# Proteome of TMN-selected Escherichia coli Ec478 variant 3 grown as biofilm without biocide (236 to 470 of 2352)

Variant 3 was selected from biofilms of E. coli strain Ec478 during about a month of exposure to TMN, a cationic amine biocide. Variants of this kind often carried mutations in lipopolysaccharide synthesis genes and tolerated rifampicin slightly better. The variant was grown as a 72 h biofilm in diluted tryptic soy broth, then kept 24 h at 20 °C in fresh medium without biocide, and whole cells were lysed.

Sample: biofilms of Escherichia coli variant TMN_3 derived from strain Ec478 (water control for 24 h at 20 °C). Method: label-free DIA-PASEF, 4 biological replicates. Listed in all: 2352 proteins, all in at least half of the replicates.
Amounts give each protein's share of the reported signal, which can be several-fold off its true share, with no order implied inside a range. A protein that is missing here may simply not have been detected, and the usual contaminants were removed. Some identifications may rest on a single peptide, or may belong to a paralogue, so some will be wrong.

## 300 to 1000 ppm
Symbol,Protein
accD,Acetyl-coenzyme A carboxylase carboxyl transferase subunit beta
acrA,Multidrug efflux pump subunit AcrA
acs,Acetyl-coenzyme A synthetase
acuI,Probable acrylyl-CoA reductase AcuI
agp,Glucose-1-phosphatase
ahr,Aldehyde reductase Ahr
alaS,Alanine--tRNA ligase
amyA,Cytoplasmic alpha-amylase
apt,Adenine phosphoribosyltransferase
argT,Lysine/arginine/ornithine-binding periplasmic protein
aroK,Shikimate kinase 1
asd,Aspartate-semialdehyde dehydrogenase
asnB,Asparagine synthetase B [glutamine-hydrolyzing]
aspS,Aspartate--tRNA ligase
astB,N-succinylarginine dihydrolase
astD,N-succinylglutamate 5-semialdehyde dehydrogenase
atpE,ATP synthase subunit c
atpF,ATP synthase subunit b
atpH,ATP synthase subunit delta
bamA,Outer membrane protein assembly factor BamA
bamB,Outer membrane protein assembly factor BamB
bamC,Outer membrane protein assembly factor BamC
bamD,Outer membrane protein assembly factor BamD
bcp,Peroxiredoxin Bcp
blc,Outer membrane lipoprotein Blc
btuE,Thioredoxin/glutathione peroxidase BtuE
cdd,Cytidine deaminase
clpA,ATP-dependent Clp protease ATP-binding subunit ClpA
clpB,Chaperone protein ClpB
clpX,ATP-dependent Clp protease ATP-binding subunit ClpX
crp,DNA-binding transcriptional dual regulator CRP
cydB,Cytochrome bd-I ubiquinol oxidase subunit 2
cysQ,"3'(2'),5'-bisphosphate nucleotidase CysQ"
cysS,Cysteine--tRNA ligase
dacA,D-alanyl-D-alanine carboxypeptidase DacA
dacC,D-alanyl-D-alanine carboxypeptidase DacC
dapD,"2,3,4,5-tetrahydropyridine-2,6-dicarboxylate N-succinyltransferase"
darP,Dual-action ribosomal maturation protein DarP
dcrB,Inner membrane lipoprotein DcrB
degP,Periplasmic serine endoprotease DegP
degQ,Periplasmic pH-dependent serine endoprotease DegQ
deoC,Deoxyribose-phosphate aldolase
der,GTPase Der
dhaL,"PEP-dependent dihydroxyacetone kinase, ADP-binding subunit DhaL"
dolP,Outer membrane lipoprotein DolP
dps,DNA protection during starvation protein
dsbA,Thiol:disulfide interchange protein DsbA
dut,Deoxyuridine 5'-triphosphate nucleotidohydrolase
ecnB,Entericidin B
eda,KHG/KDPG aldolase
erpA,Iron-sulfur cluster insertion protein ErpA
ettA,Energy-dependent translational throttle protein EttA
fabA,3-hydroxydecanoyl-[acyl-carrier-protein] dehydratase
fbaB,Fructose-bisphosphate aldolase class 1
fbp,"Fructose-1,6-bisphosphatase class 1"
fliC,Flagellin
folA,Dihydrofolate reductase
frdA,Fumarate reductase flavoprotein subunit
frmA,S-(hydroxymethyl)glutathione dehydrogenase
fruA,PTS system fructose-specific EIIB'BC component
fruB,Multiphosphoryl transfer protein
fruK,1-phosphofructokinase
ftsZ,Cell division protein FtsZ
fur,Ferric uptake regulation protein
gabT,4-aminobutyrate aminotransferase GabT
galF,UTP--glucose-1-phosphate uridylyltransferase
gcd,Quinoprotein glucose dehydrogenase
glcB,Malate synthase G
gldA,Glycerol dehydrogenase
glgA,Glycogen synthase
glmS,Glutamine--fructose-6-phosphate aminotransferase [isomerizing]
glnB,Nitrogen regulatory protein P-II 1
gltX,Glutamate--tRNA ligase
glyS,Glycine--tRNA ligase beta subunit
gmhB,"D-glycero-beta-D-manno-heptose-1,7-bisphosphate 7-phosphatase"
greA,Transcription elongation factor GreA
grpE,Protein GrpE
grxB,Glutaredoxin 2
grxD,Glutaredoxin 4
guaA,GMP synthase [glutamine-hydrolyzing]
guaC,GMP reductase
gyrA,DNA gyrase subunit A
gyrB,DNA gyrase subunit B
hemL,"Glutamate-1-semialdehyde 2,1-aminomutase"
hemX,Protein HemX
hldD,ADP-L-glycero-D-manno-heptose-6-epimerase
hldE,Bifunctional protein HldE
hslV,ATP-dependent protease subunit HslV
htpG,Chaperone protein HtpG
ileS,Isoleucine--tRNA ligase
iscS,Cysteine desulfurase IscS
iscU,Iron-sulfur cluster assembly scaffold protein IscU
ispF,"2-C-methyl-D-erythritol 2,4-cyclodiphosphate synthase"
katE,Catalase HPII
ldhA,D-lactate dehydrogenase
lepB,Signal peptidase I
leuS,Leucine--tRNA ligase
lolA,Outer-membrane lipoprotein carrier protein
lpdA,Dihydrolipoyl dehydrogenase
lptA,Lipopolysaccharide export system protein LptA
malE,Maltose/maltodextrin-binding periplasmic protein
manA,Mannose-6-phosphate isomerase
manB,Phosphomannomutase
manX,PTS system mannose-specific EIIAB component
maoP,Macrodomain Ori protein
menB,"1,4-dihydroxy-2-naphthoyl-CoA synthase"
metG,Methionine--tRNA ligase
metH,Methionine synthase
mlaC,Intermembrane phospholipid transport system binding protein MlaC
moaB,Molybdenum cofactor biosynthesis protein B
mog,Molybdopterin adenylyltransferase
mreB,Cell shape-determining protein MreB
mscL,Large-conductance mechanosensitive channel
msrA,Peptide methionine sulfoxide reductase MsrA
msyB,Acidic protein MsyB
narY,Respiratory nitrate reductase 2 beta chain
narZ,Respiratory nitrate reductase 2 alpha chain
nemA,N-ethylmaleimide reductase
nfsB,Oxygen-insensitive NAD(P)H nitroreductase
nrdA,Ribonucleoside-diphosphate reductase 1 subunit alpha
nrdB,Ribonucleoside-diphosphate reductase 1 subunit beta
nuoC,NADH-quinone oxidoreductase subunit C/D
nuoG,NADH-quinone oxidoreductase subunit G
nuoH,NADH-quinone oxidoreductase subunit H
nusB,Transcription antitermination protein NusB
ompR,DNA-binding dual transcriptional regulator OmpR
osmC,Peroxiredoxin OsmC
osmE,Osmotically-inducible putative lipoprotein OsmE
pal,Peptidoglycan-associated lipoprotein
patD,Gamma-aminobutyraldehyde dehydrogenase
pdxI,Pyridoxine 4-dehydrogenase
pepB,Peptidase B
pepE,Peptidase E
pepN,Aminopeptidase N
pepQ,Xaa-Pro dipeptidase
pgi,Glucose-6-phosphate isomerase
pgm,Phosphoglucomutase
pheS,Phenylalanine--tRNA ligase alpha subunit
pheT,Phenylalanine--tRNA ligase beta subunit
potD,Spermidine/putrescine-binding periplasmic protein
potF,Putrescine-binding periplasmic protein PotF
ppc,Phosphoenolpyruvate carboxylase
ppiA,Peptidyl-prolyl cis-trans isomerase A
ppiD,Periplasmic chaperone PpiD
ppsA,Phosphoenolpyruvate synthase
prc,Tail-specific protease
prlC,Oligopeptidase A
prmB,Ribosomal protein uL3 glutamine methyltransferase
proS,Proline--tRNA ligase
pstS,Phosphate-binding protein PstS
purB,Adenylosuccinate lyase
purF,Amidophosphoribosyltransferase
purK,N5-carboxyaminoimidazole ribonucleotide synthase
purL,Phosphoribosylformylglycinamidine synthase
purM,Phosphoribosylformylglycinamidine cyclo-ligase
purT,Formate-dependent phosphoribosylglycinamide formyltransferase
pyrB,Aspartate carbamoyltransferase catalytic subunit
pyrC,Dihydroorotase
pyrD,Dihydroorotate dehydrogenase (quinone)
pyrE,Orotate phosphoribosyltransferase
pyrI,Aspartate carbamoyltransferase regulatory chain
qorA,Quinone oxidoreductase 1
rbfA,30S ribosome-binding factor
rcsF,Outer membrane lipoprotein RcsF
rdgB,dITP/XTP pyrophosphatase
rimP,Ribosome maturation factor RimP
rmf,Ribosome modulation factor
rne,Ribonuclease E
rplT,Large ribosomal subunit protein bL20
rplW,Large ribosomal subunit protein uL23
rpmE,Large ribosomal subunit protein bL31
rpoD,RNA polymerase sigma factor RpoD
rpsS,Small ribosomal subunit protein uS19
rsfS,Ribosomal silencing factor RsfS
sdhB,Succinate dehydrogenase iron-sulfur subunit
secB,Protein-export protein SecB
seqA,Negative modulator of initiation of replication
serA,D-3-phosphoglycerate dehydrogenase
serC,Phosphoserine aminotransferase
serS,Serine--tRNA ligase
sodC,Superoxide dismutase [Cu-Zn]
speA,Biosynthetic arginine decarboxylase
spy,Periplasmic chaperone Spy
srmB,ATP-dependent RNA helicase SrmB
ssb,Single-stranded DNA-binding protein
sucA,2-oxoglutarate dehydrogenase E1 component
suhB,Nus factor SuhB
surA,Chaperone SurA
topA,DNA topoisomerase 1
trpB,Tryptophan synthase beta chain
trpS,Tryptophan--tRNA ligase
tyrB,Aromatic-amino-acid aminotransferase
ugd,UDP-glucose 6-dehydrogenase
uspE,Universal stress protein E
uspG,Universal stress protein UP12
valS,Valine--tRNA ligase
yahK,Aldehyde reductase YahK
yajD,Putative HNH nuclease YajD
ybaA,Uncharacterized protein YbaA
ybeL,Uncharacterized protein YbeL
ybgS,Uncharacterized protein YbgS
ycaO,Ribosomal protein S12 methylthiotransferase accessory factor YcaO
yccU,Uncharacterized protein YccU
ycdY,Chaperone protein YcdY
yceD,Large ribosomal RNA subunit accumulation protein YceD
ycfP,UPF0227 protein YcfP
ycgM,Oxaloacetate tautomerase YcgM
ychF,Ribosome-binding ATPase YchF
yciN,Protein YciN
yciO,Uncharacterized protein YciO
ydcS,Bifunctional polyhydroxybutyrate synthase / ABC transporter periplasmic binding protein
ydgH,Protein YdgH
ydhF,Oxidoreductase YdhF
yeaD,Putative glucose-6-phosphate 1-epimerase
yeaG,Serine/threonine kinase YeaG
yecD,Isochorismatase family protein YecD
yehZ,Glycine betaine-binding protein YehZ
yfcF,Glutathione S-transferase YfcF
ygaM,Uncharacterized protein YgaM
yggE,Uncharacterized protein YggE
yggN,Uncharacterized protein YggN
ygiC,Putative acid--amine ligase YgiC
yhbO,Protein/nucleic acid deglycase 2
yibF,Uncharacterized GST-like protein YibF
yihI,Der GTPase-activating protein YihI
yiiM,Protein YiiM
yjbR,Uncharacterized protein YjbR
yjdI,Uncharacterized protein YjdI
yjdM,Protein YjdM
yniA,Probable ketoamine kinase YniA
ynjE,Thiosulfate sulfurtransferase YnjE
yoaC,Uncharacterized protein YoaC
yrdA,Protein YrdA
ytfQ,Galactofuranose-binding protein YtfQ
zwf,Glucose-6-phosphate 1-dehydrogenase